Title: Proteins retained on a 100 kDa ultrafilter from native baker's yeast lysate (1 to 487 of 1949)

Baker's yeast (Saccharomyces cerevisiae) cells grown in rich glucose medium were lysed under native conditions. The lysate was passed through ultrafilters with successively smaller molecular-weight cutoffs. This is the material held back by the first, 100 kDa filter, so it should be enriched for large proteins and intact complexes. It was digested with trypsin alone, without the limited-proteolysis step, so that protein amounts could be measured.

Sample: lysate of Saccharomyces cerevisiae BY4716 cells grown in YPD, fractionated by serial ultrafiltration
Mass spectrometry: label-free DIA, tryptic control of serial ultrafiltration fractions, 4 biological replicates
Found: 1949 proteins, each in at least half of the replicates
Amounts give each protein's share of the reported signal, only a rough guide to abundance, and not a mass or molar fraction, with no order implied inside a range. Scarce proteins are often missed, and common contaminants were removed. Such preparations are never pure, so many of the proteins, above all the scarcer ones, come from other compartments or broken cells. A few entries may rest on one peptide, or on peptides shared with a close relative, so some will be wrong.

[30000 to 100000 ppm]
ENO1 (Enolase 1) [P00924]
GPM1 (Phosphoglycerate mutase 1) [P00950]
TDH3 (Glyceraldehyde-3-phosphate dehydrogenase 3) [P00359]

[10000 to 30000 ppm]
EFB1 (Elongation factor 1-beta) [P32471]
ENO2 (Enolase 2) [P00925]
FBA1 (Fructose-bisphosphate aldolase) [P14540]
PGK1 (Phosphoglycerate kinase) [P00560]
RPL13A (Large ribosomal subunit protein eL13A) [Q12690]
RPS17A/RPS17B (Small ribosomal subunit protein eS17A) [P02407]
RPS24A/RPS24B (Small ribosomal subunit protein eS24A) [P0CX31]
RPS27A/RPS27B (Small ribosomal subunit protein eS27A) [P35997]
SSA2 (Heat shock protein SSA2) [P10592]

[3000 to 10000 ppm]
ACT1 (Actin) [P60010]
ADH1 (Alcohol dehydrogenase 1) [P00330]
ADK1 (Adenylate kinase) [P07170]
AHP1 (Peroxiredoxin AHP1) [P38013]
BMH1 (Protein BMH1) [P29311]
CDC19 (Pyruvate kinase 1) [P00549]
CPR1 (Peptidyl-prolyl cis-trans isomerase) [P14832]
CPR3 (Peptidyl-prolyl cis-trans isomerase C, mitochondrial) [P25719]
EGD2 (Nascent polypeptide-associated complex subunit alpha) [P38879]
HSP10 (10 kDa heat shock protein, mitochondrial) [P38910]
HSP60 (Heat shock protein 60, mitochondrial) [P19882]
HSP82 (ATP-dependent molecular chaperone HSP82) [P02829]
HTA1 (Histone H2A.1) [P04911]
HTB1 (Histone H2B.1) [P02293]
HYP2 (Eukaryotic translation initiation factor 5A-1) [P23301]
PDC1 (Pyruvate decarboxylase isozyme 1) [P06169]
RPL10 (Large ribosomal subunit protein uL16) [P41805]
RPL12A/RPL12B (Large ribosomal subunit protein uL11A) [P0CX53]
RPL13B (Large ribosomal subunit protein eL13B) [P40212]
RPL17A (Large ribosomal subunit protein uL22A) [P05740]
RPL19A/RPL19B (Large ribosomal subunit protein eL19A) [P0CX82]
RPL23A/RPL23B (Large ribosomal subunit protein uL14A) [P0CX41]
RPL24A (Large ribosomal subunit protein eL24A) [P04449]
RPL26A (Large ribosomal subunit protein uL24A) [P05743]
RPL2A/RPL2B (Large ribosomal subunit protein uL2A) [P0CX45]
RPL34A (Large ribosomal subunit protein eL34A) [P87262]
RPL36B (Large ribosomal subunit protein eL36B) [O14455]
RPL37A (Large ribosomal subunit protein eL37A) [P49166]
RPL37B (Large ribosomal subunit protein eL37B) [P51402]
RPL38 (Large ribosomal subunit protein eL38) [P49167]
RPL42A/RPL42B (Large ribosomal subunit protein eL42A) [P0CX27]
RPL43A/RPL43B (Large ribosomal subunit protein eL43A) [P0CX25]
RPL4B (Large ribosomal subunit protein uL4B) [P49626]
RPL7A (Large ribosomal subunit protein uL30A) [P05737]
RPL8A (Large ribosomal subunit protein eL8A) [P17076]
RPP2A (Large ribosomal subunit protein P2A) [P05319]
RPS11A/RPS11B (Small ribosomal subunit protein uS17A) [P0CX47]
RPS14B (Small ribosomal subunit protein uS11B) [P39516]
RPS15 (Small ribosomal subunit protein uS19) [Q01855]
RPS16A/RPS16B (Small ribosomal subunit protein uS9A) [P0CX51]
RPS19B (Small ribosomal subunit protein eS19B) [P07281]
RPS21B (Small ribosomal subunit protein eS21B) [Q3E754]
RPS28A (Small ribosomal subunit protein eS28A) [Q3E7X9]
RPS29A (Small ribosomal subunit protein uS14A) [P41057]
RPS29B (Small ribosomal subunit protein uS14B) [P41058]
RPS30A/RPS30B (Small ribosomal subunit protein eS30A) [P0CX33]
RPS6A/RPS6B (Small ribosomal subunit protein eS6A) [P0CX37]
SMT3 (Ubiquitin-like protein SMT3) [Q12306]
SOD1 (Superoxide dismutase [Cu-Zn]) [P00445]
SSA1 (Heat shock protein SSA1) [P10591]
SSB1 (Ribosome-associated molecular chaperone SSB1) [P11484]
STM1 (Suppressor protein STM1) [P39015]
TMA19 (Translationally-controlled tumor protein homolog) [P35691]
TPI1 (Triosephosphate isomerase) [P00942]
TRX2 (Thioredoxin-2) [P22803]
YCL042W (Putative uncharacterized protein YCL042W) [P25572]

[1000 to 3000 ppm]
ABP1 (Actin-binding protein) [P15891]
ALD6 (Magnesium-activated aldehyde dehydrogenase, cytosolic) [P54115]
APE3 (Aminopeptidase Y) [P37302]
BAT2 (Branched-chain-amino-acid aminotransferase, cytosolic) [P47176]
BMH2 (Protein BMH2) [P34730]
CCS1 (Superoxide dismutase 1 copper chaperone) [P40202]
COA6 (Cytochrome c oxidase assembly factor 6) [Q3E846]
COF1 (Cofilin) [Q03048]
CYS3 (Cystathionine gamma-lyase) [P31373]
DUG1 (Cys-Gly metallodipeptidase DUG1) [P43616]
ECM33 (Cell wall protein ECM33) [P38248]
EFT1 (Elongation factor 2) [P32324]
EGD1 (Nascent polypeptide-associated complex subunit beta-1) [Q02642]
FPR1 (FK506-binding protein 1) [P20081]
GAS1 (1,3-beta-glucanosyltransferase GAS1) [P22146]
GPP1 (Glycerol-1-phosphate phosphohydrolase 1) [P41277]
GRX1 (Glutaredoxin-1) [P25373]
GUK1 (Guanylate kinase) [P15454]
GVP36 (Protein GVP36) [P40531]
HPR1 (THO complex subunit HPR1) [P17629]
HSP26 (Heat shock protein 26) [P15992]
HXK2 (Hexokinase-2) [P04807]
IPP1 (Inorganic pyrophosphatase) [P00817]
LDB16 (Protein LDB16) [P25587]
LIA1 (Deoxyhypusine hydroxylase) [P47120]
MBF1 (Multiprotein-bridging factor 1) [O14467]
MET6 (5-methyltetrahydropteroyltriglutamate--homocysteine methyltransferase) [P05694]
MMF1 (Protein MMF1, mitochondrial) [P40185]
MRP8 (Uncharacterized protein MRP8) [P35719]
NCR1 (NPC intracellular sterol transporter 1-related protein 1) [Q12200]
NTF2 (Nuclear transport factor 2) [P33331]
OYE2 (NADPH dehydrogenase 2) [Q03558]
PAB1 (Polyadenylate-binding protein, cytoplasmic and nuclear) [P04147]
PDI1 (Protein disulfide-isomerase) [P17967]
PHO3 (Constitutive acid phosphatase) [P24031]
PMA1 (Plasma membrane ATPase 1) [P05030]
POR1 (Non-selective voltage-gated ion channel 1) [P04840]
RDL1 (Thiosulfate:glutathione sulfurtransferase) [Q12305]
RIB3 (3,4-dihydroxy-2-butanone 4-phosphate synthase) [Q99258]
RNA14 (mRNA 3'-end-processing protein RNA14) [P25298]
RPL11B (Large ribosomal subunit protein uL5B) [Q3E757]
RPL15A (Large ribosomal subunit protein eL15A) [P05748]
RPL16B (Large ribosomal subunit protein uL13B) [P26785]
RPL17B (Large ribosomal subunit protein uL22B) [P46990]
RPL18A/RPL18B (Large ribosomal subunit protein eL18A) [P0CX49]
RPL20A/RPL20B (Large ribosomal subunit protein eL20A) [P0CX23]
RPL21A (Large ribosomal subunit protein eL21A) [Q02753]
RPL25 (Large ribosomal subunit protein uL23) [P04456]
RPL26B (Large ribosomal subunit protein uL24B) [P53221]
RPL27A (Large ribosomal subunit protein eL27A) [P0C2H6]
RPL28 (Large ribosomal subunit protein uL15) [P02406]
RPL29 (Large ribosomal subunit protein eL29) [P05747]
RPL31A (Large ribosomal subunit protein eL31A) [P0C2H8]
RPL32 (Large ribosomal subunit protein eL32) [P38061]
RPL35A/RPL35B (Large ribosomal subunit protein uL29A) [P0CX84]
RPL39 (Large ribosomal subunit protein eL39) [P04650]
RPL40A/RPL40B (Ubiquitin-ribosomal protein eL40A fusion protein) [P0CH08]
RPL4A (Large ribosomal subunit protein uL4A) [P10664]
RPL5 (Large ribosomal subunit protein uL18) [P26321]
RPP0 (Large ribosomal subunit protein uL10) [P05317]
RPP1A (Large ribosomal subunit protein P1A) [P05318]
RPP1B (Large ribosomal subunit protein P1B) [P10622]
RPS0A (Small ribosomal subunit protein uS2A) [P32905]
RPS12 (Small ribosomal subunit protein eS12) [P48589]
RPS13 (Small ribosomal subunit protein uS15) [P05756]
RPS1A (Small ribosomal subunit protein eS1A) [P33442]
RPS1B (Small ribosomal subunit protein eS1B) [P23248]
RPS2 (Small ribosomal subunit protein uS5) [P25443]
RPS20 (Small ribosomal subunit protein uS10) [P38701]
RPS21A (Small ribosomal subunit protein eS21A) [P0C0V8]
RPS22A/RPS22B (Small ribosomal subunit protein uS8A) [P0C0W1]
RPS23A/RPS23B (Small ribosomal subunit protein uS12A) [P0CX29]
RPS25A (Small ribosomal subunit protein eS25A) [Q3E792]
RPS26A (Small ribosomal subunit protein eS26A) [P39938]
RPS3 (Small ribosomal subunit protein uS3) [P05750]
RPS31 (Ubiquitin-ribosomal protein eS31 fusion protein) [P05759]
RPS5 (Small ribosomal subunit protein uS7) [P26783]
RPS7B (Small ribosomal subunit protein eS7B) [P48164]
RPS8A/RPS8B (Small ribosomal subunit protein eS8A) [P0CX39]
RPS9B (Small ribosomal subunit protein uS4B) [P05755]
RTN1 (Reticulon-like protein 1) [Q04947]
SAK1 (SNF1-activating kinase 1) [P38990]
SBA1 (Co-chaperone protein SBA1) [P28707]
SBP1 (Single-stranded nucleic acid-binding protein) [P10080]
SGT2 (Small glutamine-rich tetratricopeptide repeat-containing protein 2) [Q12118]
SIS1 (Protein SIS1) [P25294]
SSC1 (Import motor subunit, mitochondrial) [P0CS90]
SSE1 (Heat shock protein homolog SSE1) [P32589]
STI1 (Heat shock protein STI1) [P15705]
TAL1 (Transaldolase) [P15019]
TEF1 (Elongation factor 1-alpha) [P02994]
THR4 (Threonine synthase) [P16120]
TRX1 (Thioredoxin-1) [P22217]
TSA1 (Peroxiredoxin TSA1) [P34760]
VAM6 (Vacuolar morphogenesis protein 6) [Q07468]
VMA10 (V-type proton ATPase subunit G) [P48836]
VMA4 (V-type proton ATPase subunit E) [P22203]
YGL242C (Ankyrin repeat-containing protein YGL242C) [P53066]
YGP1 (Protein YGP1) [P38616]
ZEO1 (Protein ZEO1) [Q08245]

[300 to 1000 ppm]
ACO1 (Aconitate hydratase, mitochondrial) [P19414]
ADE13 (Adenylosuccinate lyase) [Q05911]
ADE17 (Bifunctional purine biosynthesis protein ADE17) [P38009]
ADO1 (Adenosine kinase) [P47143]
ALA1 (Alanine--tRNA ligase, mitochondrial) [P40825]
ALD4 (Potassium-activated aldehyde dehydrogenase, mitochondrial) [P46367]
ANB1 (Eukaryotic translation initiation factor 5A-2) [P19211]
APA1 (Protein APA1) [P16550]
APE1 (Vacuolar aminopeptidase 1) [P14904]
ARC1 (tRNA-aminoacylation cofactor ARC1) [P46672]
ARC15 (Actin-related protein 2/3 complex subunit 5) [P40518]
ARO2 (Chorismate synthase ARO2) [P28777]
ARO4 (Phospho-2-dehydro-3-deoxyheptonate aldolase, tyrosine-inhibited) [P32449]
ASC1 (Small ribosomal subunit protein RACK1) [P38011]
ATP1 (ATP synthase subunit alpha, mitochondrial) [P07251]
BCY1 (cAMP-dependent protein kinase regulatory subunit) [P07278]
BFR1 (Nuclear segregation protein BFR1) [P38934]
BGL2 (Glucan 1,3-beta-glucosidase) [P15703]
BNA1 (3-hydroxyanthranilate 3,4-dioxygenase) [P47096]
CCW14 (Covalently-linked cell wall protein 14) [O13547]
CDC33 (Eukaryotic translation initiation factor 4E) [P07260]
CDC48 (Cell division control protein 48) [P25694]
CDC60 (Leucine--tRNA ligase, cytoplasmic) [P26637]
CLC1 (Clathrin light chain) [P17891]
CMD1 (Calmodulin) [P06787]
CPR5 (Peptidyl-prolyl cis-trans isomerase D) [P35176]
CPR6 (Peptidyl-prolyl cis-trans isomerase CPR6) [P53691]
CRN1 (Coronin-like protein) [Q06440]
CRP1 (Cruciform DNA-recognizing protein 1) [P38845]
CYS4 (Cystathionine beta-synthase) [P32582]
DLD3 (D-2-hydroxyglutarate--pyruvate transhydrogenase DLD3) [P39976]
DPS1 (Aspartate--tRNA ligase, cytoplasmic) [P04802]
DUT1 (Deoxyuridine 5'-triphosphate nucleotidohydrolase) [P33317]
EDC1 (Enhancer of mRNA-decapping protein 1) [P53080]
ERG10 (Acetyl-CoA acetyltransferase) [P41338]
FAS2 (Fatty acid synthase subunit alpha) [P19097]
FCY1 (Cytosine deaminase) [Q12178]
FPR2 (Peptidyl-prolyl cis-trans isomerase FPR2) [P32472]
FPR3 (Peptidyl-prolyl cis-trans isomerase) [P38911]
FRD1 (Fumarate reductase 1) [P32614]
GAS5 (1,3-beta-glucanosyltransferase GAS5) [Q08193]
GCV3 (Glycine cleavage system H protein, mitochondrial) [P39726]
GIP4 (GLC7-interacting protein 4) [P39732]
GIS2 (Zinc finger protein GIS2) [P53849]
GLC8 (Protein GLC8) [P41818]
GLK1 (Glucokinase-1) [P17709]
GRS1 (Glycine--tRNA ligase 1, mitochondrial) [P38088]
GRX2 (Glutaredoxin-2) [P17695]
GUS1 (Glutamate--tRNA ligase, cytoplasmic) [P46655]
HCH1 (Hsp90 co-chaperone HCH1) [P53834]
HCR1 (Eukaryotic translation initiation factor 3 subunit J) [Q05775]
HHT1 (Histone H3) [P61830]
HMF1 (Protein HMF1) [P40037]
HNT1 (Adenosine 5'-monophosphoramidase HNT1) [Q04344]
HOM6 (Homoserine dehydrogenase) [P31116]
HSC82 (ATP-dependent molecular chaperone HSC82) [P15108]
HTZ1 (Histone H2A.Z) [Q12692]
HXK1 (Hexokinase-1) [P04806]
KAR2 (Endoplasmic reticulum chaperone BiP) [P16474]
LAT1 (Dihydrolipoyllysine-residue acetyltransferase component of pyruvate dehydrogenase complex, mitochondrial) [P12695]
LSB3 (LAS seventeen-binding protein 3) [P43603]
LSO2 (Protein LSO2) [Q3E772]
LSP1 (Sphingolipid long chain base-responsive protein LSP1) [Q12230]
MDJ1 (DnaJ homolog 1, mitochondrial) [P35191]
MGE1 (GrpE protein homolog, mitochondrial) [P38523]
MLC1 (Myosin light chain 1) [P53141]
MNP1 (Large ribosomal subunit protein bL12m) [P53163]
NCE102 (Non-classical export protein 2) [Q12207]
NHP6A (Non-histone chromosomal protein 6A) [P11632]
NHP6B (Non-histone chromosomal protein 6B) [P11633]
PFK2 (ATP-dependent 6-phosphofructokinase subunit beta) [P16862]
PGI1 (Glucose-6-phosphate isomerase) [P12709]
PGM1 (Phosphoglucomutase 1) [P33401]
PGM2 (Phosphoglucomutase 2) [P37012]
PHO12 (Acid phosphatase PHO12) [P38693]
PIL1 (Sphingolipid long chain base-responsive protein PIL1) [P53252]
PIN3 ([PSI+] inducibility protein 3) [Q06449]
PLB1 (Lysophospholipase 1) [P39105]
PMI40 (Mannose-6-phosphate isomerase) [P29952]
PRE9 (Proteasome subunit alpha type-3) [P23638]
PRO2 (Gamma-glutamyl phosphate reductase) [P54885]
PRO3 (Pyrroline-5-carboxylate reductase) [P32263]
PSA1 (Mannose-1-phosphate guanyltransferase) [P41940]
PTC3 (Protein phosphatase 2C homolog 3) [P34221]
PUP2 (Proteasome subunit alpha type-5) [P32379]
RAD23 (UV excision repair protein RAD23) [P32628]
RBL2 (Tubulin-specific chaperone A) [P48606]
RIM1 (Single-stranded DNA-binding protein RIM1, mitochondrial) [P32445]
RNR2 (Ribonucleoside-diphosphate reductase small chain 1) [P09938]
RNR4 (Ribonucleoside-diphosphate reductase small chain 2) [P49723]
RPA12 (DNA-directed RNA polymerase I subunit RPA12) [P32529]
RPB9 (DNA-directed RNA polymerase II subunit RPB9) [P27999]
RPC10 (DNA-directed RNA polymerases I, II, and III subunit RPABC4) [P40422]
RPC19 (DNA-directed RNA polymerases I and III subunit RPAC2) [P28000]
RPG1 (Eukaryotic translation initiation factor 3 subunit A) [P38249]
RPH1 (DNA damage-responsive transcriptional repressor RPH1) [P39956]
RPL16A (Large ribosomal subunit protein uL13A) [P26784]
RPL1A/RPL1B (Large ribosomal subunit protein uL1A) [P0CX43]
RPL24B (Large ribosomal subunit protein eL24B) [P24000]
RPL3 (Large ribosomal subunit protein uL3) [P14126]
RPL33A (Large ribosomal subunit protein eL33A) [P05744]
RPL6A (Large ribosomal subunit protein eL6A) [Q02326]
RPL6B (Large ribosomal subunit protein eL6B) [P05739]
RPL7B (Large ribosomal subunit protein uL30B) [Q12213]
RPL8B (Large ribosomal subunit protein eL8B) [P29453]
RPN6 (26S proteasome regulatory subunit RPN6) [Q12377]
RPO26 (DNA-directed RNA polymerases I, II, and III subunit RPABC2) [P20435]
RPP2B (Large ribosomal subunit protein P2B) [P02400]
RPS14A (Small ribosomal subunit protein uS11A) [P06367]
RPS19A (Small ribosomal subunit protein eS19A) [P07280]
RPS28B (Small ribosomal subunit protein eS28B) [P0C0X0]
RPS4A/RPS4B (Small ribosomal subunit protein eS4A) [P0CX35]
RPS7A (Small ribosomal subunit protein eS7A) [P26786]
RPS9A (Small ribosomal subunit protein uS4A) [O13516]
RPT5 (26S proteasome regulatory subunit 6A) [P33297]
SAH1 (Adenosylhomocysteinase) [P39954]
SAM1 (S-adenosylmethionine synthase 1) [P10659]
SCW4 (Probable family 17 glucosidase SCW4) [P53334]
SEC31 (Protein transport protein SEC31) [P38968]
SEC53 (Phosphomannomutase) [P07283]
SEM1 (26S proteasome complex subunit SEM1) [O94742]
SES1 (Serine--tRNA ligase, cytoplasmic) [P07284]
SHM2 (Serine hydroxymethyltransferase, cytosolic) [P37291]
SHP1 (UBX domain-containing protein 1) [P34223]
SNF7 (Vacuolar-sorting protein SNF7) [P39929]
SSB2 (Ribosome-associated molecular chaperone SSB2) [P40150]
SSO2 (Protein SSO2) [P39926]
SSS1 (Protein transport protein SSS1) [P35179]
SSZ1 (Ribosome-associated complex subunit SSZ1) [P38788]
SUI1 (Eukaryotic translation initiation factor eIF-1) [P32911]
TDH1 (Glyceraldehyde-3-phosphate dehydrogenase 1) [P00360]
TDH2 (Glyceraldehyde-3-phosphate dehydrogenase 2) [P00358]
TFS1 (Carboxypeptidase Y inhibitor) [P14306]
THO1 (Protein THO1) [P40040]
THS1 (Threonine--tRNA ligase, cytoplasmic) [P04801]
TIF1 (ATP-dependent RNA helicase eIF4A) [P10081]
TIF3 (Eukaryotic translation initiation factor 4B) [P34167]
TIF35 (Eukaryotic translation initiation factor 3 subunit G) [Q04067]
TIF5 (Eukaryotic translation initiation factor 5) [P38431]
TPM1 (Tropomyosin-1) [P17536]
TPM2 (Tropomyosin-2) [P40414]
TRR1 (Thioredoxin reductase 1) [P29509]
TSL1 (Trehalose synthase complex regulatory subunit TSL1) [P38427]
TUP1 (General transcriptional corepressor TUP1) [P16649]
TY1B-LR2/TY1B-PL (Transposon Ty1-LR2 Gag-Pol polyprotein) [P0C2I5]
UBA1 (Ubiquitin-activating enzyme E1 1) [P22515]
VMA1 (V-type proton ATPase catalytic subunit A) [P17255]
VMA2 (V-type proton ATPase subunit B) [P16140]
WTM1 (Transcriptional modulator WTM1) [Q12363]
YAR1 (Ankyrin repeat-containing protein YAR1) [P46683]
YEF3 (Elongation factor 3A) [P16521]
YJL055W (LOG family protein YJL055W) [P47044]
YKE2 (Prefoldin subunit 6) [P52553]
YLR179C (Uncharacterized protein YLR179C) [Q06252]
YMR315W (Uncharacterized protein YMR315W) [Q04869]
YNK1 (Nucleoside diphosphate kinase) [P36010]
YRA1 (RNA annealing protein YRA1) [Q12159]
YRB1 (Ran-specific GTPase-activating protein 1) [P41920]
YSA1 (ADP-ribose pyrophosphatase) [Q01976]

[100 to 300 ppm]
ABF2 (ARS-binding factor 2, mitochondrial) [Q02486]
ACB1 (Acyl-CoA-binding protein) [P31787]
ACP1 (Acyl carrier protein, mitochondrial) [P32463]
ADE16 (Bifunctional purine biosynthesis protein ADE16) [P54113]
ADE2 (Phosphoribosylaminoimidazole carboxylase) [P21264]
ADE3 (C-1-tetrahydrofolate synthase, cytoplasmic) [P07245]
ADE4 (Amidophosphoribosyltransferase) [P04046]
ADE6 (Phosphoribosylformylglycinamidine synthase) [P38972]
AIM21 (Altered inheritance of mitochondria protein 21) [P40563]
AIP1 (Actin-interacting protein 1) [P46680]
AQR1 (Probable transporter AQR1) [P53943]
ARO8 (Aromatic/aminoadipate aminotransferase 1) [P53090]
ASN2 (Asparagine synthetase [glutamine-hydrolyzing] 2) [P49090]
ASP1 (L-asparaginase 1) [P38986]
ATP15 (ATP synthase subunit epsilon, mitochondrial) [P21306]
ATP2 (ATP synthase subunit beta, mitochondrial) [P00830]
BBC1 (Myosin tail region-interacting protein MTI1) [P47068]
CCT2 (T-complex protein 1 subunit beta) [P39076]
CCT4 (T-complex protein 1 subunit delta) [P39078]
CDC37 (Hsp90 co-chaperone Cdc37) [P06101]
COP1 (Coatomer subunit alpha) [P53622]
CRM1 (Exportin-1) [P30822]
CUE5 (Ubiquitin-binding protein CUE5) [Q08412]
DAK1 (Dihydroxyacetone kinase 1) [P54838]
DCP2 (m7GpppN-mRNA hydrolase) [P53550]
DDR48 (Stress protein DDR48) [P18899]
DEF1 (RNA polymerase II degradation factor 1) [P35732]
DPH5 (Diphthine methyl ester synthase) [P32469]
ECM15 (UPF0045 protein ECM15) [P35195]
EDE1 (EH domain-containing and endocytosis protein 1) [P34216]
EIS1 (Eisosome protein 1) [Q05050]
ELF1 (Transcription elongation factor 1) [P36053]
ENT3 (Epsin-3) [P47160]
ESS1 (Peptidyl-prolyl cis-trans isomerase ESS1) [P22696]
FUN12 (Eukaryotic translation initiation factor 5B) [P39730]
GAS3 (Probable 1,3-beta-glucanosyltransferase GAS3) [Q03655]
GCN20 (Protein GCN20) [P43535]
GDH1 (NADP-specific glutamate dehydrogenase 1) [P07262]
GIM5 (Prefoldin subunit 5) [Q04493]
GLO3 (ADP-ribosylation factor GTPase-activating protein GLO3) [P38682]
GND1 (6-phosphogluconate dehydrogenase, decarboxylating 1) [P38720]
GSP1 (GTP-binding nuclear protein GSP1/CNR1) [P32835]
GSY2 (Glycogen [starch] synthase isoform 2) [P27472]
GTB1 (Glucosidase 2 subunit beta) [Q04924]
HAM1 (Inosine triphosphate pyrophosphatase) [P47119]
HHF1 (Histone H4) [P02309]
HIS4 (Histidine biosynthesis trifunctional protein) [P00815]
HOM2 (Aspartate-semialdehyde dehydrogenase) [P13663]
HSP104 (Heat shock protein 104) [P31539]
HSP12 (12 kDa heat shock protein) [P22943]
HSP42 (Heat shock protein 42) [Q12329]
IDH1 (Isocitrate dehydrogenase [NAD] subunit 1, mitochondrial) [P28834]
IDH2 (Isocitrate dehydrogenase [NAD] subunit 2, mitochondrial) [P28241]
ILV5 (Ketol-acid reductoisomerase, mitochondrial) [P06168]
IMD3 (Inosine-5'-monophosphate dehydrogenase 3) [P50095]
IST2 (Increased sodium tolerance protein 2) [P38250]
LAC1 (Ceramide synthase LAC1) [P28496]
LHP1 (La protein homolog) [P33399]
LSB1 (LAS seventeen-binding protein 1) [P53281]
LSM5 (LSM complex subunit LSM5) [P40089]
LSM6 (LSM complex subunit LSM6) [Q06406]
MAP1 (Methionine aminopeptidase 1) [Q01662]
MDH1 (Malate dehydrogenase, mitochondrial) [P17505]
MDM38 (Mitochondrial distribution and morphology protein 38) [Q08179]
MET17 (Homocysteine/cysteine synthase) [P06106]
MLP1 (Protein MLP1) [Q02455]
MTC1 (Maintenance of telomere capping protein 1) [P47018]
MXR1 (Peptide methionine sulfoxide reductase) [P40029]
NCB2 (Negative cofactor 2 complex subunit beta) [Q92317]
NET1 (Nucleolar protein NET1) [P47035]
NHP2 (H/ACA ribonucleoprotein complex subunit NHP2) [P32495]
NOP1 (rRNA 2'-O-methyltransferase fibrillarin) [P15646]
NOP13 (Nucleolar protein 13) [P53883]
NPL3 (Serine/arginine (SR)-type shuttling mRNA binding protein NPL3) [Q01560]
NSP1 (Nucleoporin NSP1) [P14907]
NUP2 (Nucleoporin NUP2) [P32499]
OLA1 (Obg-like ATPase 1) [P38219]
OXP1 (5-oxoprolinase) [P28273]
PAN1 (Actin cytoskeleton-regulatory complex protein PAN1) [P32521]
PBI2 (Protease B inhibitor 2) [P0CT04]
PDA1 (Pyruvate dehydrogenase E1 component subunit alpha, mitochondrial) [P16387]
PDB1 (Pyruvate dehydrogenase E1 component subunit beta, mitochondrial) [P32473]
PDR5 (Pleiotropic ABC efflux transporter of multiple drugs) [P33302]
PEP4 (Saccharopepsin) [P07267]
PET9 (ADP,ATP carrier protein 2) [P18239]
PFD1 (Prefoldin subunit 1) [P46988]
PFK1 (ATP-dependent 6-phosphofructokinase subunit alpha) [P16861]
PFY1 (Profilin) [P07274]
PHO84 (Inorganic phosphate transporter PHO84) [P25297]
PRB1 (Cerevisin) [P09232]
PRC1 (Carboxypeptidase Y) [P00729]
PRE7 (Proteasome subunit beta type-6) [P23724]
PRE8 (Proteasome subunit alpha type-2) [P23639]
PRP40 (Pre-mRNA-processing protein PRP40) [P33203]
PST2 (Protoplast secreted protein 2) [Q12335]
PUF6 (Pumilio homology domain family member 6) [Q04373]
RAS2 (Ras-like protein 2) [P01120]
REG1 (Resistance to glucose repression protein 1) [Q00816]
RHO1 (GTP-binding protein RHO1) [P06780]
RIX7 (Ribosome biogenesis ATPase RIX7) [Q07844]
RPA135 (DNA-directed RNA polymerase I subunit RPA135) [P22138]
RPB2 (DNA-directed RNA polymerase II subunit RPB2) [P08518]
RPB4 (DNA-directed RNA polymerase II subunit RPB4) [P20433]
RPL14A (Large ribosomal subunit protein eL14A) [P36105]
RPL22A (Large ribosomal subunit protein eL22A) [P05749]
RPL36A (Large ribosomal subunit protein eL36A) [P05745]
RPL9A (Large ribosomal subunit protein uL6A) [P05738]
RPS10A (Small ribosomal subunit protein eS10A) [Q08745]
RPS26B (Small ribosomal subunit protein eS26B) [P39939]
RPT1 (26S proteasome regulatory subunit 7 homolog) [P33299]
SCD6 (Protein SCD6) [P45978]
SCP160 (Protein SCP160) [P06105]
SCS2 (Vesicle-associated membrane protein-associated protein SCS2) [P40075]
SEC17 (Alpha-soluble NSF attachment protein) [P32602]
SEC23 (Protein transport protein SEC23) [P15303]
SFA1 (S-(hydroxymethyl)glutathione dehydrogenase) [P32771]
SKP1 (Suppressor of kinetochore protein 1) [P52286]
SNU13 (13 kDa ribonucleoprotein-associated protein) [P39990]
SNZ3/SNZ2/SNZ1 (Probable pyridoxal 5'-phosphate synthase subunit SNZ3) [P43545]
SRO9 (RNA-binding protein SRO9) [P25567]
SRP1 (Importin subunit alpha) [Q02821]
SSP120 (Protein SSP120) [P39931]
SUI3 (Eukaryotic translation initiation factor 2 subunit beta) [P09064]
TIF4631 (Eukaryotic initiation factor 4F subunit p150) [P39935]
TIM9 (Mitochondrial import inner membrane translocase subunit TIM9) [O74700]
TKL1 (Transketolase 1) [P23254]
TOH1 (Probable circularly permuted 1,3-beta-glucanase YJL171C) [P46992]
TOM40 (Mitochondrial import receptor subunit TOM40) [P23644]
TOM70 (Mitochondrial import receptor subunit TOM70) [P07213]
TOS1 (Probable circularly permuted 1,3-beta-glucanase TOS1) [P38288]
TPS3 (Trehalose synthase complex regulatory subunit TPS3) [P38426]
TRM112 (Multifunctional methyltransferase subunit TRM112) [P53738]
TRM5 (tRNA (guanine(37)-N(1))-methyltransferase) [P38793]
TRP5 (Tryptophan synthase) [P00931]
TUB2 (Tubulin beta chain) [P02557]
TUF1 (Elongation factor Tu, mitochondrial) [P02992]
TYS1 (Tyrosine--tRNA ligase, cytoplasmic) [P36421]
UGA1 (4-aminobutyrate aminotransferase) [P17649]
URA1 (Dihydroorotate dehydrogenase (fumarate)) [P28272]
UTR2 (Congo red hypersensitive protein 2) [P32623]
VAS1 (Valine--tRNA ligase, mitochondrial) [P07806]
VMA7 (V-type proton ATPase subunit F) [P39111]
VPS1 (Vacuolar protein sorting-associated protein 1) [P21576]
VRP1 (Verprolin) [P37370]
VTC1 (Vacuolar transporter chaperone complex subunit 1) [P40046]
WWM1 (WW domain-containing protein WWM1) [P43582]
YBR085C-A (Uncharacterized protein YBR085C-A) [O43137]
YCP4 (Flavoprotein-like protein YCP4) [P25349]
YCR051W (Ankyrin repeat-containing protein YCR051W) [P25631]
YDJ1 (Mitochondrial protein import protein MAS5) [P25491]
YGR130C (Uncharacterized protein YGR130C) [P53278]
YHR020W (Putative proline--tRNA ligase YHR020W) [P38708]
YLR257W (Uncharacterized protein YLR257W) [Q06146]
YLR361C-A (Uncharacterized protein YLR361C-A) [Q3E795]
YML079W (Uncharacterized protein YML079W) [Q03629]
YMR074C (Uncharacterized protein YMR074C) [Q04773]
YNL208W (Uncharacterized protein YNL208W) [P40159]
YPT7 (Ypt/Rab-type GTPase YPT7) [P32939]
ZUO1 (Zuotin) [P32527]
ZWF1 (Glucose-6-phosphate 1-dehydrogenase) [P11412]

Ribosomal proteins of both subunits are prominent even though most are far smaller than 100 kDa, consistent with whole ribosomes being held back by the filter. Abundant glycolytic enzymes such as GAPDH (TDH3), enolase and phosphoglycerate mutase are also near the top. Ultrafilter cutoffs are not sharp, so these very abundant proteins are probably partly retained through their oligomers or by carry-over.